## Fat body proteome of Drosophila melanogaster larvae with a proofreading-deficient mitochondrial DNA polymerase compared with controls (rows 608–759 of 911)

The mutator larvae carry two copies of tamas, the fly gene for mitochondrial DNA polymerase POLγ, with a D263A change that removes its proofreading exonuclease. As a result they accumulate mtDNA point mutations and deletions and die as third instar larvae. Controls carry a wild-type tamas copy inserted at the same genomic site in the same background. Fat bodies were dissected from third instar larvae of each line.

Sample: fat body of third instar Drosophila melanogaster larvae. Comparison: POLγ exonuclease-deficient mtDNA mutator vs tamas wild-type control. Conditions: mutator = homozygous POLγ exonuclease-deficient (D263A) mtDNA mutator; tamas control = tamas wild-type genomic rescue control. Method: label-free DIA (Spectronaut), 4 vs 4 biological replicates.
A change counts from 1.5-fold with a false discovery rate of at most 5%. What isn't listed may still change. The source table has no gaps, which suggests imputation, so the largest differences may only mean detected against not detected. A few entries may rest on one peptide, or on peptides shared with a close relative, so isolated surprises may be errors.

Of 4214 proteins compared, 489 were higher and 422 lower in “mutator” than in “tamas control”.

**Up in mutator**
Succinate dehydrogenase [ubiquinone] iron-sulfur subunit, mitochondrial (SdhB) [P21914]: 2.1×, 4/4 agree, q=0.003; Lethal(2) giant larvae protein (l(2)gl) [P08111]: 2.1×, 4/4 agree, q=0.002; DEAD-box helicase Dbp80 (Dbp80) [O61305]: 2.1×, 4/4 agree, q=0.009; GM01519p (Pld3) [Q9VIF2]: 2.1×, 4/4 agree, q=0.001; Aminoacyl-tRNA hydrolase (Dmel\CG17327) [Q9VG06]: 2.1×, 4/4 agree, q=0.03; Longitudinals lacking protein-like (lolal) [Q7KRI2]: 2.1×, 4/4 agree, q=0.03; Protein piwi (piwi) [Q9VKM1]: 2.1×, 4/4 agree, q=0.003; Protein toll (Tl) [P08953]: 2.1×, 4/4 agree, q=0.01; Acetyl-CoA deacylase (anon-WO0153538.36) [Q9VAC1]: 2.1×, 4/4 agree, q=0.0007; Protein MBD-R2 (MBD-R2) [Q9VGA4]: 2.1×, 4/4 agree, q=0.05; Phosphotriesterase-related protein (CG18473) [Q9VHF2]: 2.1×, 4/4 agree, q=0.01; LP22840p (CG5822) [Q7KTP7]: 2.1×, 4/4 agree, q=0.02; GM04645p (Ugt302C1) [Q9VGT3]: 2.1×, 4/4 agree, q=0.01.
Uncharacterized protein, isoform B (Dmel\CG7737) [A0A0B4LET0]: 2.1×, 4/4 agree, q=0.03; 5'-nucleotidase (veil) [Q7K0L5]: 2.1×, 4/4 agree, q=0.007; Asparagine synthetase [glutamine-hydrolyzing] (AsnS) [Q7KTW9]: 2×, 4/4 agree, q=0.002; ATP synthase F1 subunit epsilon (Dmel\CG34423) [E1JGT3]: 2×, 4/4 agree, q=0.03; FI03324p (Dmel\CG4752) [Q9W247]: 2×, 4/4 agree, q=0.0005; Very long-chain specific acyl-CoA dehydrogenase, mitochondrial (cg7461) [A1ZBJ2]: 2×, 4/4 agree, q=0.0007; Peptidase S1 domain-containing protein (SPH208) [Q8IP30]: 2×, 4/4 agree, q=0.04; Post-GPI attachment to proteins factor 3 (PGAP3) [Q7K0P4]: 2×, 4/4 agree, q=0.05; BcDNA.GH02431 (Dic1) [Q9Y166]: 2×, 4/4 agree, q=0.009; Fasciclin-2 (Fas2) [P34082]: 2×, 4/4 agree, q=0.0005; LD44914p (Dmel\CG1635) [Q95TK5]: 2×, 4/4 agree, q=0.003; LD05247p (Dmel\CG8839) [Q7K2E1]: 2×, 4/4 agree, q=0.0003; Phenoloxidase 2 (PPO2) [Q9V521]: 2×, 4/4 agree, q=0.02.
GDP-fucose protein O-fucosyltransferase 1 (O-fut1) [Q9V6X7]: 2×, 4/4 agree, q=0.04; Phosphatidate phosphatase (Lpin) [A0A0B4JD00]: 2×, 4/4 agree, q=0.003; Adenosine deaminase (Adgf-A) [Q9VVK5]: 2×, 4/4 agree, q=0.03; Purine nucleoside phosphorylase (CG31115) [Q8IMU4]: 2×, 4/4 agree, q=0.002; Iron-sulfur cluster assembly 1 homolog, mitochondrial (MagR) [Q8T3X9]: 2×, 4/4 agree, q=0.04; Glutamate--cysteine ligase (Gclc) [Q9W3K5]: 1.9×, 4/4 agree, q=0.008; Cyclin Y, isoform A (CycY) [Q9VKF0]: 1.9×, 4/4 agree, q=0.007; Myeloid leukemia factor (Mlf) [Q9NKV0]: 1.9×, 4/4 agree, q=0.02; EF-hand domain-containing protein D2 homolog (Swip-1) [Q9VJ26]: 1.9×, 4/4 agree, q=0.03; Glutathione S-transferase D2 (GstD2) [Q9VG98]: 1.9×, 4/4 agree, q=0.01; Adrenodoxin-like protein 1, mitochondrial (Fdx1) [P37193]: 1.9×, 4/4 agree, q=0.03; Probable citrate synthase, mitochondrial (Cs1) [Q9W401]: 1.9×, 4/4 agree, q=0.002; UDP-glycosyltransferase family 37 member A2 (Ugt37A2) [Q9VG30]: 1.9×, 4/4 agree, q=0.02.
Cytochrome P450 4p1 (Cyp4p1) [Q9V558]: 1.9×, 4/4 agree, q=0.0008; Arginyl-tRNA--protein transferase 1 (Ate1) [O96539]: 1.9×, 4/4 agree, q=0.006; Reticulocalbin-3 (CG9112) [M9PC74]: 1.9×, 4/4 agree, q=0.05; NAD kinase 2, mitochondrial (Dmel\CG8080) [A0A0B4KEG0]: 1.9×, 4/4 agree, q=0.0005; ATP binding cassette subfamily B member 7, isoform B (ABCB7) [Q7KVB1]: 1.9×, 4/4 agree, q=0.0007; Distal membrane arm assembly component 2 (Dmac2) [Q9VPC1]: 1.9×, 4/4 agree, q=0.01; Ras-like GTP-binding protein RhoL (RhoL) [Q24192]: 1.9×, 4/4 agree, q=0.03; Glutamine synthetase 2 cytoplasmic (Gs2) [P20478]: 1.9×, 4/4 agree, q=0.04; GH19483p (Dmel\CG9581) [Q9W5W7]: 1.9×, 4/4 agree, q=0.04; GH07323p (Nha2) [Q9VCS7]: 1.9×, 4/4 agree, q=0.002; RE47284p (Dmel\CG2680) [Q9W4W5]: 1.9×, 4/4 agree, q=0.01; IP12580p1 (Dmel\CG9259) [Q9VIG3]: 1.9×, 4/4 agree, q=0.02; Protein gone early (goe) [Q9XZ14]: 1.9×, 4/4 agree, q=0.02.
FI15274p1 (CG8446-RE) [G2J5Z0]: 1.9×, 4/4 agree, q=0.005; Adiponectin receptor protein (AdipoR) [Q9VCY8]: 1.9×, 4/4 agree, q=0.01; Cytochrome b5-related protein (Dmel\CG17928) [Q9VJI1]: 1.9×, 4/4 agree, q=0.02; Acyl-CoA synthetase X1 R (Acsx1R) [Q9VDU3]: 1.9×, 4/4 agree, q=0.008; Ferrochelatase, mitochondrial (FeCh) [Q9V9S8]: 1.9×, 4/4 agree, q=0.003; Alpha-MPP (CG8728-RA) [Q7K3W2]: 1.9×, 4/4 agree, q=0.002; Apolipoprotein lipid transfer particle (Apoltp) [Q7KTG2]: 1.9×, 4/4 agree, q=0.002; Polymerase (DNA-directed), delta interacting protein 2, isoform B (POLDIP2) [Q8IPQ6]: 1.9×, 4/4 agree, q=0.009; Asparaginase (CG-6428) [Q9W4N6]: 1.9×, 4/4 agree, q=0.04; 2,3-bisphosphoglycerate 3-phosphatase (Mipp2) [Q9W438]: 1.8×, 4/4 agree, q=0.03; P-type Cu(+) transporter (ATP7) [Q9VYT4]: 1.8×, 4/4 agree, q=0.008; Microsomal prostaglandin E synthase 2 (Su(P)) [Q9V420]: 1.8×, 4/4 agree, q=0.03; Transport and Golgi organization protein 2 (Tango2) [Q9VYA8]: 1.8×, 4/4 agree, q=0.004.
GEO08987p1 (Dmel\CG5323) [Q7JVK8]: 1.8×, 4/4 agree, q=0.002; LYR motif-containing protein 4 homolog (bcn92) [O46098]: 1.8×, 4/4 agree, q=0.001; Phosphatidylserine decarboxylase proenzyme, mitochondrial (Pisd) [Q9VCE0]: 1.8×, 4/4 agree, q=0.01; 4'-phosphopantetheine phosphatase (Dmel\CG5828) [Q9VMU2]: 1.8×, 4/4 agree, q=0.04; Bleomycin hydrolase (Dmel\CG1440) [Q9W3F6]: 1.8×, 4/4 agree, q=0.002; Kin of rumpel, isoform D (kumpel) [Q9VBK1]: 1.8×, 4/4 agree, q=0.006; Cellular repressor of E1A-stimulated genes, isoform A (CREG) [Q9VEK7]: 1.8×, 4/4 agree, q=0.04; Cricklet (clt) [Q9W2F4]: 1.8×, 4/4 agree, q=0.05; 3-hydroxyacyl-CoA dehydrogenase type-2 (scu) [O18404]: 1.8×, 4/4 agree, q=0.0006; FI07666p (Dmel\CG5377) [Q9VD00]: 1.8×, 4/4 agree, q=0.0009; N-sulfoglucosamine sulfohydrolase (Sgsh) [Q9VE24]: 1.8×, 4/4 agree, q=0.002.

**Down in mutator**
Ribosome biogenesis protein WDR12 homolog (CG6724) [Q9VKQ3]: 1.7×, 4/4 agree, q=0.01; Large ribosomal subunit protein P1 (RpLP1) [P08570]: 1.7×, 4/4 agree, q=0.01; Neuroglian (Nrg) [P20241]: 1.7×, 4/4 agree, q=0.01; Serpin 42Dc, isoform A (Spn42Dc) [A1Z6R4]: 1.7×, 4/4 agree, q=0.01; Nucleotide exchange factor Sil1 (Sil1) [Q9VBV5]: 1.7×, 4/4 agree, q=0.003; A-kinase anchor protein 200 (Akap200) [Q9VLL3]: 1.7×, 4/4 agree, q=0.05; Complex I-B14 (ND-B14) [Q7JZK1]: 1.7×, 4/4 agree, q=0.03; ER membrane protein complex subunit 2 (EMC2B) [Q9VEQ2]: 1.7×, 4/4 agree, q=0.008; GEO09626p1 (ND-MLRQ) [Q8SYJ2]: 1.7×, 4/4 agree, q=0.01; Autophagy-related 2, isoform A (Atg2) [Q9VZX7]: 1.7×, 4/4 agree, q=0.04; Translocon-associated protein subunit beta (SsRbeta) [Q9VUZ0]: 1.7×, 4/4 agree, q=0.02.
Endoplasmic reticulum chaperone BiP (Hsc70-3) [P29844]: 1.7×, 4/4 agree, q=0.003; NADH dehydrogenase [ubiquinone] 1 beta subcomplex subunit 9 (ND-B22) [Q9VJZ4]: 1.7×, 4/4 agree, q=0.02; ER membrane protein complex subunit 7 (EMC7) [A1ZA83]: 1.7×, 4/4 agree, q=0.02; Protein disulfide-isomerase A6 homolog (CaBP1) [Q9V438]: 1.7×, 4/4 agree, q=0.01; Eukaryotic translation release factor 3, isoform A (eRF3) [Q9VK85]: 1.7×, 4/4 agree, q=0.01; Xylulose kinase (Dmel\CG3534) [Q9VEQ0]: 1.7×, 4/4 agree, q=0.02; Probable prefoldin subunit 6 (Pfdn6) [Q9VW56]: 1.6×, 4/4 agree, q=0.005; Multiprotein bridging factor 1, isoform E (mbf1) [M9PFR6]: 1.6×, 4/4 agree, q=0.009; Probable 6-phosphogluconolactonase (Pgls) [Q9VZ64]: 1.6×, 4/4 agree, q=0.007; Glutathione S-transferase D1 (GstD1) [P20432]: 1.6×, 4/4 agree, q=0.006; Coatomer subunit zeta (zetaCOP) [Q8IQP2]: 1.6×, 4/4 agree, q=0.03.
Aldose 1-epimerase (CG12562) [Q9VP02]: 1.6×, 4/4 agree, q=0.006; Thiamine diphosphokinase (Dmel\CG14721) [A0A0B4KFS3]: 1.6×, 4/4 agree, q=0.007; 1-Acylglycerol-3-phosphate O-acyltransferase 4, isoform A (Agpat4) [Q9VV49]: 1.6×, 4/4 agree, q=0.02; Peptidylprolyl isomerase (zda) [Q7K3D4]: 1.6×, 4/4 agree, q=0.002; Enolase (Eno) [P15007]: 1.6×, 4/4 agree, q=0.008; Obg-like ATPase 1 (CG1354) [Q8SWU7]: 1.6×, 4/4 agree, q=0.004; GH15894p (cg2736) [Q9W0X1]: 1.6×, 4/4 agree, q=0.007; Probable prefoldin subunit 2 (Pfdn2) [Q9VTE5]: 1.6×, 4/4 agree, q=0.007; UTP--glucose-1-phosphate uridylyltransferase (UGP) [E1JI91]: 1.6×, 4/4 agree, q=0.01; Transportin-1 (Tnpo) [Q9VRV8]: 1.6×, 4/4 agree, q=0.02; Probable elongation factor 1-beta (eEF1beta) [O96827]: 1.6×, 4/4 agree, q=0.002.
Translationally-controlled tumor protein homolog (Tctp) [Q9VGS2]: 1.6×, 4/4 agree, q=0.009; Acyl-CoA synthetase long-chain, isoform A (Acsl) [Q8T3L1]: 1.6×, 4/4 agree, q=0.009; CTP:phosphoethanolamine cytidylyltransferase (Pect) [Q7KTB3]: 1.6×, 4/4 agree, q=0.002; Malate dehydrogenase (Mdh1) [Q9VKX2]: 1.6×, 4/4 agree, q=0.002; Protein odr-4 homolog (CG10616) [Q9VTX8]: 1.6×, 4/4 agree, q=0.006; Peptidyl-prolyl cis-trans isomerase (Dmel\CG11858) [Q9VBU4]: 1.6×, 4/4 agree, q=0.004; Valyl-tRNA synthetase (ValRS-m) [Q9VSR7]: 1.6×, 4/4 agree, q=0.006; Procollagen-lysine,2-oxoglutarate 5-dioxygenase (Plod) [Q9VTH0]: 1.6×, 4/4 agree, q=0.006; GH10306p (Dmel\CG5577) [Q8SXC0]: 1.6×, 4/4 agree, q=0.02; Granny smith, isoform F (grsm) [A0A0C4FEI8]: 1.6×, 4/4 agree, q=0.001; EG:25E8.1 protein (GRP170) [O46067]: 1.6×, 4/4 agree, q=0.003.
D-Importin 7/RanBP7 (msk) [Q9VSD6]: 1.6×, 4/4 agree, q=0.006; Blue cheese (bchs) [Q9VML2]: 1.6×, 4/4 agree, q=0.008; GEO07882p1 (dHYPK) [Q9VFN9]: 1.6×, 4/4 agree, q=0.04; FI01658p (RpL23A) [Q9W0A8]: 1.6×, 4/4 agree, q=0.01; Signal recognition particle subunit SRP72 (Srp72) [Q9VDK7]: 1.6×, 4/4 agree, q=0.005; FK506-binding protein 59 (Fkbp59) [Q9VL78]: 1.6×, 4/4 agree, q=0.01; Acyl-CoA binding protein 1, isoform A (Acbp1) [Q9VLS4]: 1.6×, 4/4 agree, q=0.003; C-1-tetrahydrofolate synthase, cytoplasmic (pug) [O96553]: 1.6×, 4/4 agree, q=0.004; Adenosylhomocysteinase (Ahcy) [Q27580]: 1.6×, 4/4 agree, q=0.02; Cytochrome c oxidase subunit (COX6B) [Q8IQW2]: 1.6×, 4/4 agree, q=0.01; 60S ribosomal protein L35a (RpL35A) [Q9VNB9]: 1.6×, 4/4 agree, q=0.02.
Neprilysin-like 21 (Nepl21) [Q9Y136]: 1.6×, 4/4 agree, q=0.03; Cytochrome c oxidase subunit 7A, mitochondrial (COX7A) [Q9VHS2]: 1.6×, 4/4 agree, q=0.004; GDP-Man:Man(3)GlcNAc(2)-PP-Dol alpha-1,2-mannosyltransferase (Alg11) [Q9VP06]: 1.6×, 4/4 agree, q=0.03; Prefoldin subunit 3 (mgr) [Q9VGP6]: 1.6×, 4/4 agree, q=0.01; Importin subunit alpha (Kap-alpha3) [Q9V455]: 1.6×, 4/4 agree, q=0.003; Uncharacterized protein, isoform C (Dmel\CG11790) [A0A0B4KHU4]: 1.6×, 4/4 agree, q=0.03; Inositol-1-monophosphatase (Dmel\CG9391) [Q7KTW5]: 1.6×, 4/4 agree, q=0.008; Eukaryotic initiation factor 4B (eIF4B) [Q7PLL3]: 1.6×, 4/4 agree, q=0.001; H/ACA ribonucleoprotein complex subunit 1 (Gar1) [Q7KVQ0]: 1.6×, 4/4 agree, q=0.05; Protein CDV3 homolog (CG3760) [Q8MMC4]: 1.6×, 4/4 agree, q=0.002; GCS light chain (Gclm) [Q9VCW6]: 1.6×, 4/4 agree, q=0.006.
LD35289p (Dmel\CG8003) [Q9VTB0]: 1.6×, 4/4 agree, q=0.01; ER membrane protein complex subunit 1 (EMC1) [A0A0B4LGV1]: 1.6×, 4/4 agree, q=0.006; Very long-chain-fatty-acid--CoA ligase bubblegum (bgm) [Q9V3S9]: 1.6×, 4/4 agree, q=0.01; Large ribosomal subunit protein eL31 (RpL31) [Q9V597]: 1.6×, 4/4 agree, q=0.02; LD34211p (Ykt6) [Q9W3M8]: 1.6×, 4/4 agree, q=0.01; Small ribosomal subunit protein uS11A (RpS14a/RpS14b) [C0HKA0]: 1.6×, 4/4 agree, q=0.01; GM01152p (Dmel\CG3040) [Q9W3T9]: 1.6×, 4/4 agree, q=0.01; LD03592p (Snap29) [Q9W1I8]: 1.5×, 4/4 agree, q=0.03; LD43819p (Dmel\CG1416) [Q9V9Q4]: 1.5×, 4/4 agree, q=0.007; Uncharacterized protein, isoform N (BcDNA:RH27395) [A0A0B4K7G1]: 1.5×, 4/4 agree, q=0.03.